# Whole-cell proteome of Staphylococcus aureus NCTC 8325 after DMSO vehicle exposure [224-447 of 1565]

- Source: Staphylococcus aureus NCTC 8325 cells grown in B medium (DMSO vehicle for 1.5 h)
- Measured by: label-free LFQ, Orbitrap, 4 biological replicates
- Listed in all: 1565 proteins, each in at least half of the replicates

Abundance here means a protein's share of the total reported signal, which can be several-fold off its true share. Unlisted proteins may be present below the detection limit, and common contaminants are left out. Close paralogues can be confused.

- rpsT, Small ribosomal subunit protein bS20 [Q2FXY6] — 1000 ppm
- rpsR, Small ribosomal subunit protein bS18 [Q2G111] — 1000 ppm
- SAOUHSC_02417, Iron-sulfur cluster carrier protein [Q2FW86] — 980 ppm
- SAOUHSC_00228, Glycosyltransferase family 2 protein [Q2G1B7] — 980 ppm
- SAOUHSC_02778, Uncharacterized oxidoreductase SAOUHSC_02778 [Q2FVD5] — 970 ppm
- fumC, Fumarate hydratase class II [Q2FX94] — 970 ppm
- rpmE2, Large ribosomal subunit protein bL31B [Q2FWD8] — 970 ppm
- tarJ, Ribulose-5-phosphate reductase 1 [Q2G1B9] — 970 ppm
- hemL2, Glutamate-1-semialdehyde 2,1-aminomutase 2 [Q2G283] — 960 ppm
- SAOUHSC_01867, D-alanine aminotransferase [Q2FXI0] — 950 ppm
- rpoE, Probable DNA-directed RNA polymerase subunit delta [Q2FWD0] — 950 ppm
- SAOUHSC_02430, ABC transporter periplasmic binding protein, putative [Q2FW75] — 940 ppm
- SAOUHSC_00785, Thioredoxin reductase [Q2G041] — 930 ppm
- SAOUHSC_01815, UPF0173 metal-dependent hydrolase SAOUHSC_01815 [Q2FXM0] — 930 ppm
- recA, Protein RecA [Q2FZ09] — 930 ppm
- SAOUHSC_01626, Proline dipeptidase, putative [Q2FY40] — 910 ppm
- SAOUHSC_01433, DegV family protein [Q2FYK7] — 910 ppm
- traP, Signal transduction protein TRAP [Q2G2F3] — 910 ppm
- SAOUHSC_01797, DNA polymerase [Q2FXN9] — 900 ppm
- bipA, Large ribosomal subunit assembly factor BipA [Q2G1Y6] — 890 ppm
- SAOUHSC_01974, YhaN AAA domain-containing protein [Q2G2S8] — 890 ppm
- SAOUHSC_01908, NERD domain-containing protein [Q2G1W5] — 890 ppm
- atpG, ATP synthase gamma chain [Q2FWE9] — 880 ppm
- fabI, Enoyl-[acyl-carrier-protein] reductase [NADPH] FabI [Q2FZQ3] — 880 ppm
- rpsL, Small ribosomal subunit protein uS12 [P0A0H0] — 870 ppm
- clpB, Chaperone protein ClpB [Q2FZS8] — 870 ppm
- glyA, Serine hydroxymethyltransferase [Q2FWE5] — 870 ppm
- fbp, Fructose-1,6-bisphosphatase class 3 [Q2FVB2] — 870 ppm
- femB, Aminoacyltransferase FemB [Q2FYR1] — 870 ppm
- SAOUHSC_01858, tRNA-binding domain-containing protein [Q2FXI8] — 840 ppm
- SAOUHSC_00743, ribonucleoside-diphosphate reductase [Q2G077] — 840 ppm
- rplS, Large ribosomal subunit protein bL19 [Q2FZ42] — 830 ppm
- SAOUHSC_02582, Putative formate dehydrogenase SAOUHSC_02582 [Q2FVV9] — 830 ppm
- SAOUHSC_02423, Probable uridylyltransferase SAOUHSC_02423 [Q2FW81] — 820 ppm
- SAOUHSC_00553, 3-hexulose-6-phosphate synthase [Q2G0K7] — 820 ppm
- ffh, Signal recognition particle protein [Q2FZ46] — 820 ppm
- proS, Proline--tRNA ligase [Q2G1Z4] — 820 ppm
- trpS, Tryptophan--tRNA ligase [Q2FZQ7] — 810 ppm
- nusA, Transcription termination/antitermination protein NusA [Q2G2D2] — 810 ppm
- SAOUHSC_01438, Scaffold protein Nfu/NifU N-terminal domain-containing protein [Q2FYK2] — 810 ppm
- SAOUHSC_00369, DNA-binding protein [Q2G0Z2] — 790 ppm
- obg, GTPase Obg [Q2FXT1] — 790 ppm
- SAOUHSC_01646, Glucokinase [Q2FY27] — 780 ppm
- hchA, Protein/nucleic acid deglycase HchA [Q2G0M7] — 780 ppm
- dltA, D-alanine--D-alanyl carrier protein ligase [Q2FZW6] — 780 ppm
- SAOUHSC_00879, Leucine aminopeptidase 3, chloroplastic [Q2FZV6] — 770 ppm
- SAOUHSC_02381, Ferritin/DPS domain-containing protein [Q2FWB7] — 770 ppm
- rplR, Large ribosomal subunit protein uL18 [Q2FW22] — 760 ppm
- SAOUHSC_00655, DhaK domain-containing protein [Q2G1Z0] — 760 ppm
- dltC, D-alanyl carrier protein [Q2FZW4] — 760 ppm
- zwf, Glucose-6-phosphate 1-dehydrogenase [Q2FY66] — 750 ppm
- prsA, Foldase protein PrsA [Q2G2S6] — 750 ppm
- nagD, Acid sugar phosphatase [Q2FZX0] — 740 ppm
- metK, S-adenosylmethionine synthase [Q2G1W4] — 740 ppm
- SAOUHSC_00562, pyridoxal kinase [Q2G0J8] — 740 ppm
- SAOUHSC_00656, phosphoenolpyruvate--glycerone phosphotransferase [Q2G0E9] — 730 ppm
- gyrA, DNA gyrase subunit A [Q2G2Q0] — 730 ppm
- argF, Ornithine carbamoyltransferase [Q2FZB0] — 730 ppm
- isaB, Immunodominant staphylococcal antigen B [Q2FUX3] — 730 ppm
- sigA, RNA polymerase sigma factor SigA [P0A0J0] — 720 ppm
- cysS, Cysteine--tRNA ligase [Q2G2M6] — 710 ppm
- grpE, Protein GrpE [Q2FXZ1] — 710 ppm
- nusG, Transcription termination/antitermination protein NusG [Q2G0P2] — 710 ppm
- hemB, Delta-aminolevulinic acid dehydratase [Q2FXR3] — 710 ppm
- pheT, Phenylalanine--tRNA ligase beta subunit [Q2FZD8] — 710 ppm
- atpF, ATP synthase subunit b [Q2G2F8] — 700 ppm
- SAOUHSC_01846, Putative long chain fatty acid-CoA ligase VraA [Q2G294] — 700 ppm
- SAOUHSC_02554, Fe/B12 periplasmic-binding domain-containing protein [Q2FVW9] — 700 ppm
- cntA, Metal-staphylopine-binding protein CntA [Q2FVE7] — 700 ppm
- gpsB, Cell cycle protein GpsB [Q2FYI5] — 700 ppm
- SAOUHSC_00196, enoyl-CoA hydratase [Q2G1C9] — 690 ppm
- infA, Translation initiation factor IF-1 [Q2FW28] — 690 ppm
- sdrD, Serine-aspartate repeat-containing protein D [Q2G0L4] — 690 ppm
- SAOUHSC_02243, Uncharacterized leukocidin-like protein 2 [Q2FWN9] — 680 ppm
- SAOUHSC_02681, nitrate reductase (quinone) [Q2FVM1] — 680 ppm
- SAOUHSC_02161, MHC class II analog protein [Q2FWW1] — 680 ppm
- SAOUHSC_00086, Diacetyl reductase [(S)-acetoin forming] [Q2G1M1] — 680 ppm
- SAOUHSC_02844, Alpha/beta hydrolase fold-3 domain-containing protein [Q2FV90] — 680 ppm
- sarR, HTH-type transcriptional regulator SarR [Q9F0R1] — 670 ppm
- SAOUHSC_00848, Fe-S cluster assembly protein SufD [Q2FZY6] — 670 ppm
- SAOUHSC_01854, Maebl [Q2G245] — 670 ppm
- SAOUHSC_02929, Putative long chain fatty acid-CoA ligase VraA [Q2FV14] — 650 ppm
- SAOUHSC_02297, S1 RNA binding domain protein [Q2FWJ5] — 650 ppm
- SAOUHSC_02409, Arginase [Q2FW91] — 650 ppm
- SAOUHSC_02699, Amino acid ABC transporter substrate-binding protein [Q2FVL2] — 650 ppm
- nadE, NH(3)-dependent NAD(+) synthetase [Q2G236] — 650 ppm
- luxS, S-ribosylhomocysteine lyase [Q2FWC3] — 650 ppm
- betA, Oxygen-dependent choline dehydrogenase [Q2FV11] — 640 ppm
- SAOUHSC_00717, DM13 domain-containing protein [Q2G2G0] — 640 ppm
- SAOUHSC_00405, Uncharacterized lipoprotein SAOUHSC_00405 [Q2G0W9] — 630 ppm
- psuG, Pseudouridine-5'-phosphate glycosidase [Q2G163] — 630 ppm
- SAOUHSC_01192, Uncharacterized protein [Q2FZ59] — 630 ppm
- def, Peptide deformylase [Q2FZG6] — 630 ppm
- atpH, ATP synthase subunit delta [Q2FWE7] — 620 ppm
- pyrH, Uridylate kinase [Q2FZ22] — 620 ppm
- rpoZ, DNA-directed RNA polymerase subunit omega [Q2G1T9] — 620 ppm
- infC, Translation initiation factor IF-3 [Q2FXP9] — 620 ppm
- dltD, Protein DltD [Q2FZW3] — 610 ppm
- SAOUHSC_01838, Serine protease HtrA-like [Q2FXJ6] — 610 ppm
- hutI, Imidazolonepropionase [Q2FVT6] — 610 ppm
- sle1, N-acetylmuramoyl-L-alanine amidase sle1 [Q2G0U9] — 610 ppm
- cdr, Coenzyme A disulfide reductase [O52582] — 600 ppm
- SAOUHSC_02363, Putative aldehyde dehydrogenase [Q2FWD6] — 600 ppm
- SAOUHSC_01180, Lipoprotein [Q2G264] — 590 ppm
- rplP, Large ribosomal subunit protein uL16 [Q2FW13] — 580 ppm
- SAOUHSC_02650, Uncharacterized lipoprotein SAOUHSC_02650 [Q2FVQ2] — 580 ppm
- aspS, Aspartate--tRNA ligase [Q2FXU5] — 570 ppm
- SAOUHSC_00467, Pur operon repressor [Q2G0S7] — 570 ppm
- SAOUHSC_01968, HIT domain-containing protein [Q2G2F0] — 560 ppm
- SAOUHSC_01860, Thioredoxin domain-containing protein [Q2FXI6] — 560 ppm
- SAOUHSC_02549, Molybdenum ABC transporter, periplasmic molybdate-binding protein [Q2FVX4] — 560 ppm
- rsbW, Serine-protein kinase RsbW [Q2FWJ3] — 560 ppm
- SAOUHSC_01275, Aquaporin family protein [Q2FYZ6] — 550 ppm
- tyrS, Tyrosine--tRNA ligase [Q2FXJ5] — 550 ppm
- ptsG, PTS system glucose-specific EIICBA component [Q2G1G8] — 550 ppm
- SAOUHSC_00875, Type II NADH:quinone oxidoreductase [Q2FZW0] — 550 ppm
- SAOUHSC_00113, Aldehyde-alcohol dehydrogenase [Q2G1K9] — 540 ppm
- carB, Carbamoyl phosphate synthase large chain [Q2FZ72] — 530 ppm
- murG, UDP-N-acetylglucosamine--N-acetylmuramyl-(pentapeptide) pyrophosphoryl-undecaprenol N-acetylglucosamine transferase [Q2FYL5] — 520 ppm
- cspA, Cold shock protein CspA [Q2FYN2] — 520 ppm
- chdC, Coproheme decarboxylase [Q2G0J1] — 520 ppm
- hslU, ATP-dependent protease ATPase subunit HslU [Q2FZ28] — 510 ppm
- hemE, Uroporphyrinogen decarboxylase [Q2FXA3] — 510 ppm
- lepA, Elongation factor 4 [Q2FXY7] — 510 ppm
- SAOUHSC_00074, Periplasmic binding protein, putative [Q2G1N4] — 510 ppm
- SAOUHSC_01837, 1-acyl-sn-glycerol-3-phosphate acyltransferases domain protein [Q2FXJ7] — 510 ppm
- SAOUHSC_00197, Glutaryl-CoA dehydrogenase [Q2G1C8] — 510 ppm
- asd, Aspartate-semialdehyde dehydrogenase [Q2FYP0] — 510 ppm
- SAOUHSC_02542, Molybdopterin molybdenumtransferase [Q2FVY0] — 500 ppm
- clpL, ATP-dependent Clp protease ATP-binding subunit ClpL [Q2FV74] — 500 ppm
- prfA, Peptide chain release factor 1 [Q2FWE0] — 490 ppm
- SAOUHSC_02218, Conserved hypothetical phage protein [Q2FWR2] — 490 ppm
- murA, UDP-N-acetylglucosamine 1-carboxyvinyltransferase [Q2FWF4] — 490 ppm
- SAOUHSC_01999, thioredoxin-dependent peroxiredoxin [Q2G280] — 490 ppm
- SAOUHSC_02859, 3-hydroxy-3-methylglutaryl coenzyme A reductase [Q2FV77] — 490 ppm
- rho, Transcription termination factor Rho [Q2FWD7] — 490 ppm
- SAOUHSC_01436, Bacilliredoxin SAOUHSC_01436 [Q2FYK4] — 490 ppm
- SAOUHSC_01852, Chorismate mutase domain-containing protein [Q2G248] — 480 ppm
- SAOUHSC_01907, NADP-dependent oxidoreductase domain-containing protein [Q2FXE2] — 480 ppm
- SAOUHSC_00437, Uncharacterized protein [Q2G0U0] — 480 ppm
- SAOUHSC_00253, Uncharacterized protein [Q2G193] — 480 ppm
- gyrB, DNA gyrase subunit B [Q2G274] — 480 ppm
- SAOUHSC_01138, Uncharacterized N-acetyltransferase SAOUHSC_01138 [Q2FZA1] — 480 ppm
- essG, Type VII secretion system protein EsaG [Q2G178] — 470 ppm
- tarL, Teichoic acid ribitol-phosphate polymerase TarL [Q2G1B8] — 470 ppm
- msrB, Peptide methionine sulfoxide reductase MsrB [P0A088] — 470 ppm
- ebpS, Elastin-binding protein EbpS [Q2FYF1] — 470 ppm
- gpsA, Glycerol-3-phosphate dehydrogenase [NAD(P)+] [Q2FYG1] — 470 ppm
- SAOUHSC_00067, L-lactate permease [Q2G1N9] — 460 ppm
- SAOUHSC_01594, NADP-dependent oxidoreductase domain-containing protein [Q2FY71] — 460 ppm
- rplX, Large ribosomal subunit protein uL24 [Q2FW17] — 460 ppm
- cgoX, Coproporphyrinogen III oxidase [Q2FXA5] — 450 ppm
- SAOUHSC_02613, MOSC domain-containing protein [Q2FVS9] — 450 ppm
- femX, Lipid II:glycine glycyltransferase [Q2FVZ4] — 450 ppm
- panB, 3-methyl-2-oxobutanoate hydroxymethyltransferase [Q2FV21] — 450 ppm
- SAOUHSC_00849, Cysteine desulfurase [Q2FZY5] — 440 ppm
- purB, Adenylosuccinate lyase [Q2G2S0] — 440 ppm
- rpsQ, Small ribosomal subunit protein uS17 [Q2FW15] — 440 ppm
- SAOUHSC_02978, Phage infection protein, putative [Q2G221] — 440 ppm
- tgt, Queuine tRNA-ribosyltransferase [Q2FXT6] — 440 ppm
- murC, UDP-N-acetylmuramate--L-alanine ligase [Q2FXJ0] — 440 ppm
- SAOUHSC_00963, Lipoate--protein ligase [Q2FZN7] — 430 ppm
- purA, Adenylosuccinate synthetase [Q2G1S3] — 430 ppm
- murD, UDP-N-acetylmuramoylalanine--D-glutamate ligase [Q2FZ92] — 430 ppm
- SAOUHSC_02133, Nicotinate phosphoribosyltransferase [Q2G235] — 420 ppm
- nfo, Probable endonuclease 4 [Q2FY16] — 420 ppm
- parC, DNA topoisomerase 4 subunit A [Q2FYS4] — 420 ppm
- SAOUHSC_01145, Penicillin-binding protein 1 [Q2FZ94] — 420 ppm
- purH, Bifunctional purine biosynthesis protein PurH [Q2FZI6] — 410 ppm
- pepT, Peptidase T [Q2G064] — 410 ppm
- SAOUHSC_01054, UPF0637 protein SAOUHSC_01054 [Q2G2G7] — 410 ppm
- cpfC, Coproporphyrin III ferrochelatase [Q2FXA4] — 410 ppm
- gatC, Aspartyl/glutamyl-tRNA(Asn/Gln) amidotransferase subunit C [Q2FWY8] — 410 ppm
- SAOUHSC_01861, Glutamyl aminopeptidase [Q2FXI5] — 410 ppm
- SAOUHSC_01365, Uncharacterized protein [Q2FYS0] — 410 ppm
- fmt, Methionyl-tRNA formyltransferase [Q2FZ68] — 400 ppm
- gtaB, UTP--glucose-1-phosphate uridylyltransferase [Q2G1T6] — 400 ppm
- SAOUHSC_01857, FtsK domain-containing protein [Q2FXI9] — 390 ppm
- srrA, Transcriptional regulatory protein SrrA [Q2FY79] — 390 ppm
- SAOUHSC_02568, YokE-like PH domain-containing protein [Q2G270] — 390 ppm
- SAOUHSC_02652, Enoyl reductase (ER) domain-containing protein [Q2FVQ0] — 390 ppm
- SAOUHSC_00181, Xylose isomerase-like TIM barrel domain-containing protein [Q2G1E4] — 390 ppm
- ltaS, Lipoteichoic acid synthase [Q2G093] — 390 ppm
- spoVG, Putative septation protein SpoVG [Q2G0S5] — 380 ppm
- SAOUHSC_01869, YtxH domain-containing protein [Q2FXH8] — 380 ppm
- SAOUHSC_00647, ABC transporter ATP-binding protein [Q2G2E5] — 380 ppm
- scdA, Iron-sulfur cluster repair protein ScdA [P72360] — 380 ppm
- SAOUHSC_00903, Signal peptidase I [Q2FZT7] — 380 ppm
- SAOUHSC_01499, Uncharacterized protein [Q2FYF3] — 380 ppm
- trmFO, Methylenetetrahydrofolate--tRNA-(uracil-5-)-methyltransferase TrmFO [Q2FZ31] — 380 ppm
- mtnN, 5'-methylthioadenosine/S-adenosylhomocysteine nucleosidase [Q2FXX8] — 370 ppm
- ligA, DNA ligase [Q2G1Y0] — 370 ppm
- SAOUHSC_02912, PhnB-like domain-containing protein [Q2FV27] — 370 ppm
- SAOUHSC_01979, HTH cro/C1-type domain-containing protein [Q2FX98] — 370 ppm
- walR, Transcriptional regulatory protein WalR [Q2G2U6] — 370 ppm
- SAOUHSC_02152, ABC transporter, ATP-binding protein, putative [Q2FWW9] — 370 ppm
- SAOUHSC_00808, DUF5067 domain-containing protein [Q2G019] — 370 ppm
- SAOUHSC_02684, Assimilatory nitrite reductase [NAD(P)H], large subunit, putative [Q2FVL8] — 370 ppm
- der, GTPase Der [Q2FYG0] — 360 ppm
- SAOUHSC_02447, Enoyl reductase (ER) domain-containing protein [Q2G2D7] — 360 ppm
- tarK, Teichoic acid ribitol-phosphate polymerase TarK [Q2G1C2] — 360 ppm
- SAOUHSC_01624, Biotin carboxyl carrier protein of acetyl-CoA carboxylase [Q2FY42] — 360 ppm
- SAOUHSC_01415, VOC domain-containing protein [Q2FYM3] — 350 ppm
- SAOUHSC_01601, Alpha-amylase [Q2FY64] — 350 ppm
- SAOUHSC_00603, NADP-dependent oxidoreductase domain-containing protein [Q2G0G6] — 350 ppm
- SAOUHSC_00158, PTS system MurNAc-GlcNAc-specific EIIBC component [Q2G1G5] — 350 ppm
- SAOUHSC_01383, Oligopeptidase F [Q2FYQ2] — 350 ppm
- rsbV, Anti-sigma-B factor antagonist [P60070] — 340 ppm
- secD, Multifunctional fusion protein [Q2FXT8] — 340 ppm
- SAOUHSC_00669, DUF47 domain-containing protein [Q2G0D6] — 340 ppm
- cvfB, Conserved virulence factor B [Q2FYP3] — 340 ppm
- SAOUHSC_01782, Nudix hydrolase domain-containing protein [Q2FXQ3] — 340 ppm
- SAOUHSC_00617, Uncharacterized protein [Q2G0F2] — 340 ppm
- SAOUHSC_00542, Cof-type HAD-IIB family hydrolase [Q2G0L8] — 340 ppm
- SAOUHSC_01189, Ribulose-phosphate 3-epimerase [Q2FZ62] — 340 ppm
- SAOUHSC_02383, EVE domain-containing protein [Q2FWB5] — 340 ppm
- SAOUHSC_01747, Preprotein translocase, YajC subunit [Q2FXT7] — 340 ppm
- rex, Redox-sensing transcriptional repressor Rex [Q2FWL6] — 340 ppm
- dnaA, Chromosomal replication initiator protein DnaA [Q2G2H5] — 340 ppm
- SAOUHSC_00708, Fructose specific permease, putative [Q2G239] — 330 ppm
- arcC1, Carbamate kinase 1 [Q2FZA9] — 330 ppm
- SAOUHSC_01408, TelA-like protein SAOUHSC_01408 [Q2FYM7] — 330 ppm
- SAOUHSC_01184, Ribosomal RNA small subunit methyltransferase B [Q2FZ67] — 330 ppm
- SAOUHSC_00485, Hypoxanthine phosphoribosyltransferase [Q2G0R1] — 330 ppm